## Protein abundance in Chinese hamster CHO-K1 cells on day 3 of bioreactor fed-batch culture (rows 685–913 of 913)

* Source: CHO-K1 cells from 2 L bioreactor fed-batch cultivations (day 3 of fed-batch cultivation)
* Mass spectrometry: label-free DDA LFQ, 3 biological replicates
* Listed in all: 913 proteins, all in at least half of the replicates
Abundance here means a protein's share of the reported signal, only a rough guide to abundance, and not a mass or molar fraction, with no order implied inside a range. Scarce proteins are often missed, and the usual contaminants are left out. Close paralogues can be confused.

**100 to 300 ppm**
* Aldh2 Acyl-CoA dehydrogenase family member 10 [A0A061IA65]
* Ap1m1 AP-1 complex subunit mu-1 [G3H4H6]
* Atp5a1 ATP synthase subunit alpha [A0A061ICE4]
* CARKD ATP-dependent (S)-NAD(P)H-hydrate dehydratase [G3I1T8]
* Cdk5 Cell division protein kinase 5 [G3HB69]
* Cnrip1 CB1 cannabinoid receptor-interacting protein 1 [G3HEF9]
* Eif2a Eukaryotic translation initiation factor 2A [G3HG40]
* Fkbp2 Peptidylprolyl isomerase [G3I881]
* GFM1 Elongation factor G, mitochondrial [G3I518]
* Gigyf2 PERQ amino acid-rich with GYF domain-containing protein 2 [G3I9L4]
* H671_1g3098 Purine-rich element-binding protein gamma-like protein [A0A061IHJ8]
* H671_21723 Tubulin-folding cofactor B-like protein [G3HPR6]
* H671_3g10564 Liver carboxylesterase B-1-like protein [A0A061IAA7]
* H671_3g9259 Presequence protease [G3GR85]
* H671_4g12778 Tyrosine-protein phosphatase non-receptor type 23 [A0A061I289]
* H671_xg20016 Alpha-galactosidase A-like protein [A0A061HW17]
* H671_xg20363 26S proteasome non-ATPase regulatory subunit 10-like protein [A0A061HY35]
* H671_xg20670 Histone deacetylase [A0A061HX70]
* H671_xg20763 Ubiquitin-like protein 4A-like protein [A0A061HZ59]
* Htra2 Serine protease HTRA2, mitochondrial [G3I7U9]
* I79_000267 Ubiquitin carboxyl-terminal hydrolase 10 [G3GRX2]
* I79_000452 tRNA (Adenine-N(1)-)-methyltransferase non-catalytic subunit TRM6 [G3GSC9]
* I79_000638 Choline-phosphate cytidylyltransferase A [G3GSM1]
* I79_001712 Developmentally-regulated GTP-binding protein 2 [G3GVH4]
* I79_001717 Protein flightless-1-like [G3GVH8]
* I79_002097 Proteasome maturation protein [G3GWH3]
* I79_004244 Tyrosine-protein phosphatase non-receptor type 11 [G3H277]
* I79_004589 Protein AF1q [G3H2Y4]
* I79_005045 Isocitrate dehydrogenase [G3H450]
* I79_005762 Glutathione reductase, mitochondrial [G3H609]
* I79_006544 UPF0124 protein C13orf31-like [G3H846]
* I79_007150 Protein Niban [G3H9S0]
* I79_008218 General transcription factor IIF subunit 1 [G3HCK7]
* I79_010751 Eukaryotic translation initiation factor 3 subunit K [G3HJA9]
* I79_011670 Serine/threonine-protein kinase 4 [G3HLS6]
* I79_014360 Ubiquitin-conjugating enzyme E2 O [G3HTY0]
* I79_014620 NIF3-like protein 1 [G3HUK8]
* I79_015021 Protein FAM21 [G3HVM3]
* I79_015746 AP2-associated protein kinase 1 [G3HXL9]
* I79_015845 ADP-ribosylation factor GTPase-activating protein 3 [G3HXT1]
* I79_016312 Protein phosphatase 1 regulatory subunit 12A [G3HZ17]
* I79_017232 Legumain [G3I1H5]
* I79_018226 Tubulin-specific chaperone D [G3I449]
* I79_018639 Histidyl-tRNA synthetase, cytoplasmic [G3I595]
* I79_018685 Methylosome subunit pICln [G3I5E0]
* I79_019613 Dynactin subunit 1 [G3I7W4]
* I79_022424 Rho guanine nucleotide exchange factor 16 [G3IFA3]
* I79_022702 ATP-dependent RNA helicase DDX19A [G3IG25]
* I79_023514 Oxysterol-binding protein [A0A061ICJ2]
* I79_023569 Methylosome protein 50 [G3IIA1]
* I79_023986 Nuclear fragile X mental retardation-interacting protein 2 [G3IJF2]
* I79_024129 Rho GTPase-activating protein 18 [G3IJU2]
* I79_024482 Glutaredoxin-3 [G3IKS9]
* I79_025566 Microtubule-associated protein 6 [G3INN8]
* ilk Integrin-linked kinase [C0SSX9]
* Naa25 Uncharacterized protein [G3H283]
* Nip7 Putative 60S ribosome subunit biogeneis protein NIP7 isoform 1 [G3I011]
* Nudcd3 NudC domain-containing protein 3 [G3HMA9]
* P4ha1 Prolyl 4-hydroxylase subunit alpha-1 [G3HJ24]
* Pgm2 Phosphoglucomutase-1 [G3GZD2]
* Pold1 DNA polymerase [G3I732]
* Prkacb cAMP-dependent protein kinase catalytic subunit alpha [G3HD12]
* Rcn2 Reticulocalbin-2 [G3H0D2]
* Rrp12 RRP12-like protein [G3GZW7]
* Sec24d Protein transport protein Sec24D [G3IK83]
* Slk STE20-like serine/threonine-protein kinase [G3IGI9]
* Snrpa U1 small nuclear ribonucleoprotein A [G3HNR3]
* Srp68 Signal recognition particle 68 kDa protein [G3HTW7]
* Ssrp1 FACT complex subunit SSRP1 [G3HRJ1]
* Tes Testin [G3H9I6]
* Ube2m NEDD8-conjugating enzyme Ubc12-like protein [G3I2Q4]

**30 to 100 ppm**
* Agfg1 Arf-GAP domain and FG repeats-containing protein 1 [G3IE98]
* Akap12 A-kinase anchor protein 12 [G3GU12]
* Akt1 RAC-alpha serine/threonine-protein kinase-like protein [A0A061I5M7]
* Anapc1 Anaphase-promoting complex subunit 1 [G3H008]
* Ap2m1 AP-2 complex subunit mu-like isoform 2 [A0A061I614]
* Cep170 Centrosomal protein of 170 kDa [G3H6L8]
* Clpp ATP-dependent Clp protease proteolytic subunit [G3HCK3]
* Clu Clusterin [G3HNJ3]
* Cul2 Cullin-2 [G3HT32]
* Drg1 Developmentally-regulated GTP-binding protein 1 [G3I1Z7]
* Eef2 Elongation factor 2 [G3HSL4]
* ENOPH1 Enolase-phosphatase E1 [G3I784]
* Ercc6l DNA excision repair protein ERCC-6 [A0A061HU45]
* FTSJ3 pre-rRNA processing protein FTSJ3 [G3HCU9]
* Gbe1 1,4-alpha-glucan-branching enzyme [A0A061I2D8]
* Gm5124 Nucleolar and coiled-body phosphoprotein 1-like isoform 1 [A0A061IBQ5]
* Grpel1 GrpE protein homolog [G3GWC4]
* Gtpbp4 Uncharacterized protein [G3GR93]
* H671_1g1145 Required for excision 1-B domain containing [G3H492]
* H671_1g1915 2-hydroxyacyl-CoA lyase 1 [A0A061IQT8]
* H671_1g2241 Decorin [A0A061IKY1]
* H671_1g3232 Ubiquitin carboxyl-terminal hydrolase 34-like protein [A0A061IH73]
* H671_21697 Alpha-actinin-1 [A0A061HTC2]
* H671_21755 VASP tetramerisation containing protein [A0A061HWD0]
* H671_2g5662 Long-chain specific acyl-CoA dehydrogenase [A0A061IJV6]
* H671_2g5902 Procollagen-lysine,2-oxoglutarate 5-dioxygenase 1-like protein [A0A061IJ76]
* H671_3g10135 Superoxide dismutase [A0A061IBV5]
* H671_3g10418 Carboxylic ester hydrolase [A0A061IBF9]
* H671_3g8562 Phosphatidylinositol-3,4,5-trisphosphate 5-phosphatase 2-like protein [A0A061IG60]
* H671_3g8958 Thioredoxin-dependent peroxide reductase [G3H7R4]
* H671_3g9082 NEDD8-activating enzyme E1 regulatory subunit [A0A061IA07]
* H671_4g11727 Putative RNA-binding protein 19 [G3GU41]
* H671_4g11772 Myosin-Ie-like protein [A0A061I5S0]
* H671_4g12094 Aminoacylase-1A-like protein [A0A061IAC4]
* H671_4g12304 KDEL motif-containing protein 2 [A0A061I344]
* H671_4g12611 Ubiquitin carboxyl-terminal hydrolase 4-like protein [A0A061I6A3]
* H671_4g12806 Coproporphyrinogen-III oxidase [A0A061I6N6]
* H671_5g13632 Laminin subunit beta-1 [A0A061I094]
* H671_5g15186 Acidic leucine-rich nuclear phosphoprotein 32 family member B [G3GUD8]
* H671_6g15493 Zinc finger CCCH domain-containing protein 15 [A0A061I4L1]
* H671_7g18347 Glucagon receptor [A0A061HWS1]
* H671_8g19415 Putative deoxyribose-phosphate aldolase-like protein [A0A061HWY5]
* H671_xg19916 Cbp interacting transactivator 1-like protein [A0A061HV92]
* H671_xg20199 Erythrocyte membrane protein [A0A061HXZ6]
* Hnrnph3 Heterogeneous nuclear ribonucleoprotein H3-like isoform 2 [A0A061IP20]
* I79_000029 ATP-dependent 6-phosphofructokinase [G3GR86]
* I79_001216 Heat shock protein beta-8 [G3GU64]
* I79_001516 Charged multivesicular body protein 7 [G3GUZ0]
* I79_001673 WD repeat domain phosphoinositide-interacting protein 2 [G3GVD7]
* I79_001884 FAS-associated factor 1 [G3GVX8]
* I79_001893 Nardilysin [G3GVY7]
* I79_002545 Trifunctional enzyme subunit alpha, mitochondrial [G3GXQ3]
* I79_002600 Protein AAR2 homolog [G3GXV6]
* I79_002879 ADP-ribosylation factor GTPase-activating protein 2 [G3GYJ9]
* I79_003120 RNA-binding protein 28 [G3GZ87]
* I79_003242 PEST proteolytic signal-containing nuclear protein [G3GZI0]
* I79_003729 Protein fto [G3H0R3]
* I79_003920 Nucleolar protein 16 [G3H196]
* I79_004192 ATPase inhibitor, mitochondrial [G3H1Z3]
* I79_005151 BRCA1-A complex subunit MERIT40 [G3H4F0]
* I79_005323 Thymidylate kinase [G3H4W0]
* I79_005362 Heat shock protein 70-2 [G3H4Z8]
* I79_005538 Asparaginyl-tRNA synthetase, cytoplasmic [G3H5F7]
* I79_005692 Importin subunit beta-1 [G3H5V0]
* I79_006677 DnaJ homolog subfamily C member 10 [G3H8H7]
* I79_007123 Serine/threonine-protein kinase 10 [G3H9P3]
* I79_007228 Epidermal growth factor receptor kinase substrate 8 [G3H9Z5]
* I79_007947 Hydroxyacylglutathione hydrolase, mitochondrial [G3HBP3]
* I79_008461 3-hydroxyisobutyrate dehydrogenase [G3HD84]
* I79_009102 Tetratricopeptide repeat protein 27 [G3HEV5]
* I79_009504 Stromal cell-derived factor 2-like protein 1 [G3HFY6]
* I79_010044 Leucyl-tRNA synthetase, cytoplasmic [G3HHE4]
* I79_010937 Quinone oxidoreductase [G3HJT5]
* I79_011363 High mobility group protein B2 [G3HKY0]
* I79_011719 Bifunctional coenzyme A synthase [G3HLX5]
* I79_012096 Inositol monophosphatase 2 [G3HMW7]
* I79_012433 Proteasome subunit beta type-1 [G3HNT9]
* I79_012818 Glycine cleavage system H protein, mitochondrial [G3HPU8]
* I79_012888 E3 ubiquitin-protein ligase KCMF1 [G3HQ01]
* I79_013489 Citrate synthase [G3HRP3]
* I79_013696 Coronin [G3HS70]
* I79_013789 Cordon-bleu protein-like 1 [G3HSF8]
* I79_014180 Phosphatidylinositol transfer protein alpha isoform [G3HTF5]
* I79_015398 Phosphoinositide phospholipase C [G3HWN7]
* I79_016254 Malignant T cell amplified sequence 1 [G3HYW2]
* I79_016257 Lysosome-associated membrane glycoprotein 2 [G3HYW4]
* I79_016943 Platelet-activating factor acetylhydrolase IB subunit beta [G3I0Q4]
* I79_017000 Liprin-beta-1 [G3I0V9]
* I79_017874 Mixed lineage kinase domain-like protein [G3I373]
* I79_018113 Nidogen-1 [G3I3U5]
* I79_018968 Arf-GAP domain and FG repeats-containing protein 2 [G3I656]
* I79_019209 Phospholipase B-like [G3I6T1]
* I79_019794 Suppressor of G2 allele of SKP1-like [G3I8D0]
* I79_020018 DNA-directed RNA polymerase subunit beta [G3I8Y5]
* I79_020038 E3 ubiquitin-protein ligase UBR4 [G3I905]
* I79_020092 Protein DDI1-like 2 [G3I958]
* I79_020389 Spectrin alpha chain, brain [G3I9X8]
* I79_020580 Short coiled-coil protein [G3IAF9]
* I79_020617 Charged multivesicular body protein 5 [G3IAJ4]
* I79_021027 Filamin-A [G3IBK2]
* I79_021203 Cysteine-rich with EGF-like domain protein 2 [G3IC16]
* I79_021771 NHL repeat-containing protein 2 [G3IDI9]
* I79_022112 Valacyclovir hydrolase [G3IEG5]
* I79_022957 BRCA2 and CDKN1A-interacting protein [G3IGN7]
* I79_023202 Endothelial differentiation-related factor 1 [G3IHB4]
* I79_023763 Cysteinyl-tRNA synthetase, cytoplasmic [G3IIT6]
* I79_024438 Glutathione S-transferase omega-1 [G3IKN5]
* I79_024727 THUMP domain-containing protein 1 [G3ILG2]
* I79_025440 Cathepsin L1 [G3INC5]
* I79_025784 Acyl-protein thioesterase 2 [G3IP80]
* Idh2 Isocitrate dehydrogenase [G3IHC0]
* Kpna3 Importin subunit alpha [G3H8Q6]
* Krr1 KRR1 small subunit processome component-like [G3HEK2]
* Larp4 La-related protein 4 [A0A061IG85]
* Lonp1 Lon protease homolog, mitochondrial [G3HCJ1]
* Mapk3 Mitogen-activated protein kinase [G3I4H1]
* Mesdc2 LDLR chaperone MESD [G3I9P1]
* mKIAA0890 Putative ATP-dependent RNA helicase DHX30 [A0A061I2I1]
* Naa10 Uncharacterized protein [G3HSW2]
* Nek9 Serine/threonine-protein kinase Nek9 [G3HFR1]
* Nfs1 Cysteine desulfurase, mitochondrial [G3HAR4]
* Nhp2l1 NHP2-like protein 1 [G3IFH7]
* Nob1 RNA-binding protein NOB1 [G3I016]
* Nudt21 Cleavage and polyadenylation specificity factor subunit 5-like protein [A0A061IC83]
* PAICS Phosphoribosylaminoimidazole carboxylase/phosphoribosylaminoimidazole succinocarboxamide synthetase [M1RNR0]
* Pcyt2 Ethanolamine-phosphatecytidylyltransferase-like protein [A0A061HWS7]
* Pfn2 Profilin [G3IA72]
* Pmpca Mitochondrial-processing peptidase subunit alpha [G3I6Z3]
* ppp2r5d Serine/threonine-protein phosphatase 2A 56 kDa regulatory subunit [A0A061ILU5]
* Prkar2a cAMP-dependent protein kinase type II-beta regulatory subunit-like protein [A0A061I570]
* Prpf3 U4/U6 small nuclear ribonucleoprotein Prp3-like protein [A0A061IKA3]
* Q4F888 Tubulin beta chain
* Rbbp9 Putative hydrolase RBBP9 [G3GVW2]
* Rela Transcription factor p65 [G3IDM9]
* Rnaseh2a Ribonuclease [A0A061IEF9]
* Rnps1 RNA-binding protein with serine-rich domain 1 [G3I2S7]
* Rpp30 Ribonuclease P protein subunit like protein [A0A061IGI7]
* Rps27 40S ribosomal protein S27 [A0A061IMX1]
* SDHAF2 Succinate dehydrogenase assembly factor 2, mitochondrial [G3IER1]
* Snx9 Sorting nexin [G3HFW9]
* Sparc [G3H584]
* Stam2 Signal transducing adapter molecule 2 [G3I4Z0]
* Tial1 Nucleolysin TIAR [A0A061I9X0]
* Trnt1 CCA tRNA nucleotidyltransferase 1, mitochondrial [G3H337]
* Trove2 60 kDa SS-A/Ro ribonucleoprotein [G3HUN3]
* Ufc1 Ubiquitin-fold modifier-conjugating enzyme 1 [G3HU13]
* Zbed5 Coiled-coil-helix-coiled-coil-helix domain-containing protein 2, mitochondrial [G3I2L7]

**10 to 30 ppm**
* Fkbp14 Peptidylprolyl isomerase [G3HX09]
* Fkbp7 Peptidylprolyl isomerase [G3HAC4]
* Gmfb Glia maturation factor beta [G3H7C1]
* I79_000083 Isoleucyl-tRNA synthetase, mitochondrial [G3GRD8]
* I79_005333 LanC-like protein 1 [G3H4X0]
* I79_006174 Aminopeptidase [G3H748]
* I79_008649 T-complex protein 1 subunit delta [G3HDR3]
* I79_011593 Granulins [G3HLK3]
* I79_021884 Beta-glucuronidase [G3IDU7]
* Mut Methylmalonyl-CoA mutase [A0A061ILK7]

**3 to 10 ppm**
* Acp2 Lysosomal acid phosphatase [G3GYK2]